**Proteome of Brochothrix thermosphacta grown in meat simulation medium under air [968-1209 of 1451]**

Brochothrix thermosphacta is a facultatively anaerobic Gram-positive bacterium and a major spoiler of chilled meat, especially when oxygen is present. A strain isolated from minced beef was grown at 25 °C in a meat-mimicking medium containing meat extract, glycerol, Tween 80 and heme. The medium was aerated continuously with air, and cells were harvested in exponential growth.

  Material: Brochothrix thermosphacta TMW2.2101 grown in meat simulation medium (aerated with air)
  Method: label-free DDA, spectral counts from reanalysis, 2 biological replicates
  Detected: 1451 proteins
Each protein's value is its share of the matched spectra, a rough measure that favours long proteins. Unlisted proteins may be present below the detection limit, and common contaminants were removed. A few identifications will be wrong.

rank	gene	accession	protein_name	amount (%)
968	CNY62_01995	A0A291KEC5	N-acetylmuramoyl-L-alanine amidase	0.025
969	BTBSAS_170015	A0A1D2KEJ8	Beta-glucoside operon antiterminator	0.025
970	BTBSAS_50038	A0A1D2KM97	YdhG-like domain-containing protein	0.025
971	trmB	A0A1D2L712	tRNA (guanine-N(7)-)-methyltransferase	0.025
972	CNY62_02410	A0A291BVT7	Peptidase S74 domain-containing protein	0.025
973	arsC	A0A1D2LTF0	Arsenate reductase	0.025
974	BTBSAS_100017	A0A1D2LT86	DUF2507 domain-containing protein	0.025
975	aroA	A0A2X0RXE0	3-phosphoshikimate 1-carboxyvinyltransferase	0.025
976	prmC	A0A1D2LSR5	Release factor glutamine methyltransferase	0.025
977	CNY62_08120	A0A1D2LX68	SAM-dependent methyltransferase	0.025
978	CNY62_09890	A0A291KI06	Uncharacterized protein	0.025
979	spoVG	A0A2X0PUR9	Putative septation protein SpoVG	0.025
980	CNY62_01805	A0A1D2LBJ5	Peptidase S54 rhomboid domain-containing protein	0.025
981	BTBSAS_20218	A0A1D2L6H6	Knr4/Smi1-like domain-containing protein	0.025
982	rpiA	A0A1D2L1I5	Ribose-5-phosphate isomerase A	0.025
983	pyrB	A0A1D2LD53	Aspartate carbamoyltransferase	0.025
984	CNY62_11455	A0A1D2KHC3	NUDIX domain-containing protein	0.025
985	CNY62_02700	A0A1D2LT64	DUF4097 domain-containing protein	0.025
986	dltD	A0A2X0QF67	Protein DltD	0.025
987	BTBSAS_20221	A0A1D2KQU3	Signal transduction histidine-protein kinase ArlS	0.025
988	nupO	A0A2X0PZL5	Guanosine ABC transporter (ATP-binding protein)	0.025
989	CNY62_05155	A0A1D2LNK5	GNAT family N-acetyltransferase	0.025
990	lacD	A0A1D2LMW7	Tagatose 1,6-diphosphate aldolase	0.025
991	CNY62_10255	A0A291BZT9	YdhG-like domain-containing protein	0.025
992	gmuR	A0A1D2KFS1	GntR family transcriptional regulator	0.025
993	CNY62_02980	A0A291BW83	Polysaccharide deacetylase	0.025
994	hslR	A0A1D2L6X0	RQC P-site tRNA stabilizing factor	0.025
995	BTBSAS_100010	A0A2X0S337	YcxB-like protein domain-containing protein	0.025
996	CNY62_04970	A0A1D2LNS2	LysR family transcriptional regulator	0.025
997	BTBSAS_100034	A0A1D2KQA6	Asp23/Gls24 family envelope stress response protein	0.025
998	BTBSAS_180025	A0A2X0QHI6	Putative acetyltransferase	0.025
999	rnc	A0A2X0QH57	Ribonuclease 3	0.025
1000	CNY62_08315	A0A1D2KL54	FadR family transcriptional regulator	0.025
1001	CNY62_06380	A0A1D2LCW6	Ribosome-dependent mRNA endonuclease	0.025
1002	darA	A0A1D2KF89	Signal transduction receptor, cyclic di-AMP binding	0.025
1003	CNY62_05655	A0A291BXI3	Gram-positive cocci surface proteins LPxTG domain-containing protein	0.025
1004	BTBSAS_30085	A0A2X0S312	CAP domain-containing protein	0.025
1005	BTBSAS_30072	A0A1D2K4H5	Uncharacterized protein	0.025
1006	CNY62_12185	A0A1D2L615	Phage tail protein	0.025
1007	BTBSAS_250018	A0A2X0S9K1	Putative transcriptional regulator RpiR family	0.025
1008	BTBSAS_110052	A0A1D2KYV2	MarR family transcriptional regulator	0.025
1009	CNY62_05715	A0A291BXK8	MEKHLA domain-containing protein	0.025
1010	rsbU	A0A2X0QPA6	Serine phosphatase controls the activity of the piezosome (Stressosome)	0.025
1011	CNY62_05865	A0A1D2KTI9	Cytokinin riboside 5'-monophosphate phosphoribohydrolase	0.025
1012	ilvC	A0A1D2JR28	Ketol-acid reductoisomerase (NADP(+))	0.025
1013	BTBSAS_20276	A0A1D2KIC1	Phage major tail protein, TP901-1 family	0.025
1014	BTBSAS_80039	A0A1D2LHG5	Uncharacterized protein	0.025
1015	BTBSAS_20197	A0A1D2KT39	Glycosyltransferase	0.025
1016	CNY62_09315	A0A1D2LFT8	Oxidoreductase	0.025
1017	CNY62_08475	A0A291BZ09	Lactate utilization protein C	0.025
1018	CNY62_11390	A0A1D2LZI1	Oxidoreductase	0.025
1019	ykoG	A0A1D2KQA7	DNA-binding response regulator	0.025
1020	yqeM	A0A1D2LZ68	Class I SAM-dependent methyltransferase	0.025
1021	CNY62_07870	A0A1D2LFG5	NAD(P)-dependent oxidoreductase	0.025
1022	thiD	A0A1D2LP96	Hydroxymethylpyrimidine/phosphomethylpyrimidine kinase	0.025
1023	queG	A0A1D2KBD5	Epoxyqueuosine reductase	0.025
1024	ispF	A0A1D2JVB8	2-C-methyl-D-erythritol 2,4-cyclodiphosphate synthase	0.025
1025	CNY62_06940	A0A291BY00	Glycosyltransferase	0.025
1026	CNY62_04880	A0A1D2LNN9	SSD domain-containing protein	0.025
1027	dltC	A0A2X0RFI7	D-alanyl carrier protein	0.025
1028	yxkD	A0A1D2KND6	Efflux transporter	0.025
1029	levF	A0A1D2KXC6	PTS mannose/fructose/sorbose transporter subunit IIC	0.025
1030	BTBSAS_10136	A0A2X0S1J9	Threonine aldolase	0.025
1031	CNY62_03415	A0A1D2L2V5	Crp/Fnr family transcriptional regulator	0.025
1032	BTBSAS_20056	A0A2X0QCG2	Putative metal-dependent HD phosphohydrolase	0.025
1033	CNY62_07265	A0A1D2LGH0	PTS trehalose transporter subunit IIBC	0.025
1034	BTBSAS_90047	A0A2X0QRL2	ABC transporter domain-containing protein	0.022
1035	BTBSAS_50121	A0A1D2LPE4	LysR family transcriptional regulator	0.022
1036	nhaK	A0A1D2LCE9	Na+/H+ antiporter	0.022
1037	CNY62_01460	A0A1D2L760	Peptidase M23 domain-containing protein	0.022
1038	CNY62_02150	A0A1D2L7J5	RNA-binding protein	0.022
1039	CNY62_09905	A0A1D2JSD1	Zn-dependent protease	0.022
1040	BTBSAS_310001	A0A2X0Q7C4	Regulator of chromosome segregation-like C-terminal domain-containing protein	0.022
1041	CNY62_05435	A0A291KFQ8	Regulatory protein YycH domain-containing protein	0.022
1042	purM	A0A1D2LE39	Phosphoribosylformylglycinamidine cyclo-ligase	0.022
1043	pyrK	A0A1D2LXU4	Dihydroorotate dehydrogenase B (NAD(+)), electron transfer subunit	0.022
1044	yqeG	A0A2X0S1L9	Putative phosphatase	0.022
1045	CNY62_03435	A0A1D2KPG2	NAD(P)/FAD-dependent oxidoreductase	0.022
1046	lytT	A0A1D2LYM7	DNA-binding response regulator	0.022
1047	CNY62_12500	A0A291KJJ5	DNA-binding protein	0.022
1048	CNY62_03335	A0A291BW37	DNA repair exonuclease	0.022
1049	CNY62_08725	A0A1D2LEA2	DUF1128 domain-containing protein	0.022
1050	murB	A0A1D2LA69	UDP-N-acetylenolpyruvoylglucosamine reductase	0.022
1051	CNY62_07475	A0A291KGP4	Cation:proton antiporter	0.022
1052	CNY62_02915	A0A1D2LHB6	LacI family transcriptional regulator	0.022
1053	cutJ	A0A2X0QKN0	Putative copper import permease subunit	0.022
1054	CNY62_07390	A0A291KG70	Core domain-containing protein	0.022
1055	BTBSAS_40053	A0A2X0QL07	UPF0266 membrane protein BTBSAS_40053	0.022
1056	CNY62_09825	A0A291BZL3	Heptaprenyl diphosphate synthase	0.022
1057	yodD	A0A1D2KER2	Carboxylesterase	0.022
1058	ynaD	A0A1D2KWN8	N-acetyltransferase	0.022
1059	BTBSAS_170012	A0A1D2KM66	Cof-type HAD-IIB family hydrolase	0.022
1060	BTBSAS_130060	A0A2X0S6Q6	Lipoprotein	0.022
1061	CNY62_06670	A0A1D2LF25	MurR/RpiR family transcriptional regulator	0.022
1062	CNY62_04665	A0A1D2LUW3	Glyoxalase/bleomycin resistance/extradiol dioxygenase family protein	0.022
1063	yqgQ	A0A1D2KQ53	DUF910 domain-containing protein	0.022
1064	BTBSAS_30075	A0A1D2K7D8	Magnesium transporter	0.022
1065	CNY62_09345	A0A1D2LY79	YdbS-like PH domain-containing protein	0.022
1066	CNY62_01480	A0A1D2LQH7	Phage protein	0.022
1067	CNY62_09970	A0A1D2LZ74	Osmotically inducible protein C	0.022
1068	BTBSAS_180001	A0A2X0QGC3	Putative rhodanese-related sulfurtransferase	0.022
1069	truA	A0A1D2L5F7	tRNA pseudouridine synthase A	0.022
1070	CNY62_04465	A0A1D2LSG0	Uncharacterized protein	0.022
1071	CNY62_05085	A0A1D2LP81	Dihydrofolate reductase	0.022
1072	BTBSAS_90018	A0A1D2L2T6	GNAT family N-acetyltransferase	0.022
1073	nrdR	A0A1D2JZX9	Transcriptional repressor NrdR	0.022
1074	aroK	A0A1D2KQ33	Shikimate kinase	0.022
1075	BTBSAS_10106	A0A1D2LL36	DUF1027 domain-containing protein	0.022
1076	tag	A0A1D2K642	3-methyl-adenine DNA glycosylase I, constitutive	0.022
1077	CNY62_00330	A0A1D2LYI5	fructokinase	0.022
1078	dnaH	A0A1D2L6U8	Replication initiation control protein YabA	0.022
1079	CNY62_01245	A0A1D2LZJ1	RidA family protein	0.022
1080	CNY62_09160	A0A1D2KXN5	DNA-binding response regulator	0.022
1081	ylbG	A0A1D2LWF4	DUF2129 domain-containing protein	0.022
1082	CNY62_04370	A0A291KEQ0	PadR family transcriptional regulator	0.022
1083	BTBSAS_20258	A0A2X0QQY7	Uncharacterized protein	0.022
1084	BTBSAS_40016	A0A2X0QEI4	Putative transcriptional regulator, Fnr family	0.022
1085	CNY62_07685	A0A291BYJ5	Ring-cleaving dioxygenase	0.022
1086	BTBSAS_40094	A0A1D2LU95	Heme-degrading monooxygenase IsdG	0.022
1087	CNY62_12325	A0A1D2L105	Alpha/beta hydrolase	0.022
1088	yneP	A0A1D2KRE0	Acyl-CoA thioesterase	0.022
1089	CNY62_11325	A0A1D2LHV8	Sugar phosphate isomerase/epimerase	0.022
1090	CNY62_01410	A0A291BVE8	Bacteriocin immunity protein	0.022
1091	CNY62_04670	A0A291BX12	Membrane transport protein MMPL domain-containing protein	0.022
1092	BTBSAS_30070	A0A291KEF0	Isoleucyl-tRNA synthetase	0.022
1093	BTBSAS_80012	A0A2X0SDU6	N-acetyltransferase domain-containing protein	0.022
1094	yusI	A0A1D2KKU5	Putative oxidoreductase with thioredoxin domain	0.022
1095	CNY62_00480	A0A1D2LYL4	Probable ergothioneine transporter EgtUBC	0.022
1096	hisD	A0A1D2LKB4	Histidinol dehydrogenase	0.022
1097	cymR	A0A1D2KB65	Rrf2 family transcriptional regulator	0.02
1098	CNY62_04710	A0A291C1A9	Mannosyl-glycoprotein endo-beta-N-acetylglucosamidase-like domain-containing protein	0.019
1099	iolB	A0A1D2LCL4	5-deoxy-glucuronate isomerase	0.019
1100	CNY62_06080	A0A1D2LGQ1	Peptide MFS transporter	0.019
1101	ykhA	A0A1D2JWZ4	Acyl-CoA thioesterase	0.019
1102	CNY62_00310	A0A1D2KUH3	Alpha-mannosidase	0.019
1103	BTBSAS_20211	A0A1D2KQB7	LacI family transcriptional regulator	0.019
1104	trmD	A0A1D2LVN2	tRNA (guanine-N(1)-)-methyltransferase	0.019
1105	BTBSAS_160014	A0A2X0S613	Alpha/beta hydrolase	0.019
1106	CNY62_05600	A0A1D2L4P8	Magnesium transporter CorA	0.019
1107	CNY62_05365	A0A1D2LNG6	Uncharacterized protein	0.019
1108	acpS	A0A1D2KMV0	Holo-[acyl-carrier-protein] synthase	0.019
1109	CNY62_03520	A0A1D2KBC5	NAD(P)H-dependent oxidoreductase	0.019
1110	CNY62_04300	A0A1D2L2Z5	Protein-tyrosine-phosphatase	0.019
1111	BTBSAS_100007	A0A1D2KIE5	DUF2187 domain-containing protein	0.019
1112	nadD	A0A1D2LBH4	Probable nicotinate-nucleotide adenylyltransferase	0.019
1113	recF	A0A1D2LGQ6	DNA replication and repair protein RecF	0.019
1114	CNY62_12165	A0A1D2K7A2	Glycerophosphodiester phosphodiesterase	0.019
1115	CNY62_08110	A0A291BYU3	Lysis protein	0.019
1116	lmrA	A0A1D2KN12	TetR/AcrR family transcriptional regulator	0.019
1117	CNY62_01420	A0A1D2L7R0	Lysozyme	0.019
1118	CNY62_03295	A0A1D2JTI7	ABC transporter	0.019
1119	mrnC	A0A1D2JV83	Mini-ribonuclease 3	0.019
1120	folB	A0A1D2LGS3	7,8-dihydroneopterin aldolase	0.019
1121	BTBSAS_100013	A0A1D2L726	MarR family transcriptional regulator	0.019
1122	BTBSAS_10272	A0A2X0RWJ1	hydroxyethylthiazole kinase	0.019
1123	acyP	A0A1D2LZE8	acylphosphatase	0.019
1124	CNY62_03600	A0A291BWF3	Polyketide cyclase	0.019
1125	CNY62_11340	A0A1D2LCL3	LysM domain-containing protein	0.019
1126	rlmH	A0A1D2LF38	Ribosomal RNA large subunit methyltransferase H	0.019
1127	BTBSAS_20032	A0A1D2LYI1	Histidine phosphatase family protein	0.019
1128	CNY62_12070	A0A1D2LVJ1	ROK family transcriptional regulator	0.019
1129	CNY62_07430	A0A1D2K100	Lipoprotein	0.019
1130	BTBSAS_40082	A0A1D2LUA1	Putative motility gene repressor MogR	0.019
1131	phnA	A0A1D2KFW7	Alkylphosphonate uptake protein in phosphonate metabolism	0.019
1132	BTBSAS_290011	A0A2X0S7N7	Putative peptidase M23 family protein	0.019
1133	BTBSAS_140061	A0A1D2KRU2	Putative TetR family transcriptional regulator	0.019
1134	BTBSAS_90075	A0A1D2KYR8	Monooxygenase	0.019
1135	appB	A0A1D2LCJ2	ABC transporter permease	0.019
1136	CNY62_04980	A0A1D2L570	S9 family serine peptidase	0.019
1137	A0A291BZ00	A0A291BZ00	protein-tyrosine-phosphatase	0.019
1138	zur	A0A1D2K7K0	Transcriptional regulator ZurR	0.019
1139	BTBSAS_10039	A0A1D2JW39	MarR family transcriptional regulator	0.019
1140	A0A1D2LW58	A0A1D2LW58	Cof-type HAD-IIB family hydrolase	0.019
1141	potD	A0A2X0QX67	Spermidine/putrescine-binding periplasmic protein	0.019
1142	CNY62_09350	A0A1D2KYB3	YdbS-like PH domain-containing protein	0.019
1143	argR	A0A1D2LVQ4	Arginine repressor	0.019
1144	BTBSAS_120059	A0A1D2JQN5	GNAT family N-acetyltransferase	0.019
1145	BTBSAS_10050	A0A1D2LLG5	MarR family transcriptional regulator	0.019
1146	CNY62_03530	A0A1D2LPZ3	Ring-cleaving dioxygenase	0.019
1147	sigB	A0A1D2KBV1	RNA polymerase sigma factor SigB	0.019
1148	BTBSAS_160015	A0A2X0Q156	Alpha/beta hydrolase	0.019
1149	purC	A0A1D2K8F7	Phosphoribosylaminoimidazole-succinocarboxamide synthase	0.019
1150	BTBSAS_270005	A0A1D2JVE8	PIN/TRAM domain-containing protein	0.019
1151	BTBSAS_40040	A0A2X0QKD6	PepSY domain-containing protein	0.019
1152	CNY62_07355	A0A1D2LGC1	Mga helix-turn-helix domain-containing protein	0.019
1153	BTBSAS_110038	A0A291KHM4	DUF1510 domain-containing protein	0.019
1154	rarA	A0A2X0QDE6	Replication-associated recombination protein A	0.019
1155	garK	A0A1D2L5K2	Glycerate 2-kinase	0.019
1156	hinT	A0A1D2KB85	HIT family protein	0.017
1157	BTBSAS_30142	A0A2X0QJU5	Putative ATPase, P-type (Transporting)	0.017
1158	artQ	A0A1D2KYQ7	Amino acid ABC transporter permease	0.017
1159	yerC	A0A1D2LXI4	Transcriptional repressor	0.017
1160	CNY62_01895	A0A1D2LGT9	5-formyltetrahydrofolate cyclo-ligase	0.017
1161	BTBSAS_20165	A0A1D2LSL7	Fatty acid-binding protein DegV	0.017
1162	BTBSAS_10109	A0A2X0QBM5	Serine aminopeptidase S33 domain-containing protein	0.017
1163	CNY62_04545	A0A1D2LUY3	Fe/B12 periplasmic-binding domain-containing protein	0.017
1164	folK	A0A1D2M0B9	2-amino-4-hydroxy-6-hydroxymethyldihydropteridine diphosphokinase	0.017
1165	BTBSAS_80015	A0A1D2KH80	LacI family transcriptional regulator	0.017
1166	BTBSAS_30147	A0A1D2LKA1	Insulinase family protein	0.017
1167	BTBSAS_40093	A0A1D2KE80	DUF1149 domain-containing protein	0.017
1168	BTBSAS_40007	A0A1D2K3K9	Cupin	0.017
1169	trpA	A0A1D2LZE9	Tryptophan synthase alpha chain	0.017
1170	divIB	A0A1D2KPT4	Cell division protein DivIB	0.017
1171	BTBSAS_20162	A0A2X0S6D6	Uncharacterized protein	0.017
1172	lepB	A0A1D2L5Z0	Signal peptidase I	0.017
1173	rnrY	A0A1D2KAJ2	Endoribonuclease YbeY	0.017
1174	BTBSAS_50114	A0A1D2LPF9	Putative transcriptional regulator/sugar kinase, ROK familly	0.017
1175	BTBSAS_10181	A0A1D2LE94	MFS transporter	0.017
1176	BTBSAS_60099	A0A2X0QMN4	DUF2179 domain-containing protein	0.017
1177	CNY62_07645	A0A1D2LFK6	Cadherin domain-containing protein	0.017
1178	CNY62_01400	A0A1D2KSX0	DUF2089 domain-containing protein	0.017
1179	BTBSAS_160043	A0A2X0R0H4	Putative transcriptional regulator (Lrp/AsnC family)	0.017
1180	ftsL	A0A1D2K7C5	Cell division protein FtsL	0.017
1181	CNY62_03755	A0A291BWM2	N-acetyltransferase	0.017
1182	BTBSAS_60040	A0A1D2KGL4	DUF2508 domain-containing protein	0.017
1183	BTBSAS_40081	A0A2X0QXY6	Putative amidohydrolase, amaA	0.017
1184	BTBSAS_220013	A0A1D2L1H4	Divergent PAP2 family protein	0.017
1185	CNY62_08015	A0A1D2LKT8	Iron-sulfur cluster biosynthesis family protein	0.017
1186	murP	A0A2X0QFU7	N-acetylmuramic acid PTS permease - MurP subunit	0.017
1187	CNY62_02440	A0A1D2K9D6	Phage tail protein	0.017
1188	CNY62_03995	A0A1D2LUW1	Uncharacterized protein	0.017
1189	purS	A0A1D2K8G7	Phosphoribosylformylglycinamidine synthase subunit PurS	0.017
1190	BTBSAS_100086	A0A1D2LGU7	Uncharacterized protein	0.017
1191	BTBSAS_160051	A0A1D2LJZ3	MarR family transcriptional regulator	0.017
1192	BTBSAS_160024	A0A1D2LN42	DJ-1 family protein	0.017
1193	CNY62_03080	A0A1D2LWG5	N-acetyltransferase	0.017
1194	yqeI	A0A1D2LFP2	50S RNA-binding protein	0.017
1195	BTBSAS_60085	A0A291BXQ3	DUF951 domain-containing protein	0.017
1196	purD	A0A2X0RWG4	Phosphoribosylamine--glycine ligase	0.017
1197	mscL	A0A1D2LUI0	Large-conductance mechanosensitive channel	0.017
1198	CNY62_08185	A0A1D2LX78	Rod shape-determining protein RodA	0.017
1199	CNY62_02435	A0A1D2KDJ9	BIG2 domain-containing protein	0.017
1200	CNY62_10910	A0A291C0D9	GP-PDE domain-containing protein	0.017
1201	bceA	A0A1D2L1R2	ABC transporter ATP-binding protein	0.017
1202	BTBSAS_90032	A0A2X0R2K8	Dithiol-disulfide isomerase	0.017
1203	pynN	A0A1D2L2L1	Noncanonical pyrimidine nucleotidase, YjjG family	0.017
1204	purE	A0A1D2M095	N5-carboxyaminoimidazole ribonucleotide mutase	0.017
1205	BTBSAS_180002	A0A1D2L0D1	DsbA family oxidoreductase	0.017
1206	BTBSAS_10069	A0A1D2LEI1	8-oxo-dGTP diphosphatase	0.017
1207	glpP	A0A2X0QNC3	Glycerol uptake operon antiterminator regulatory protein	0.017
1208	eutV	A0A1D2L2J6	Response regulator	0.017
1209	BTBSAS_10139	A0A1D2LEF7	Putative transcriptional regulatorCro/CI family	0.017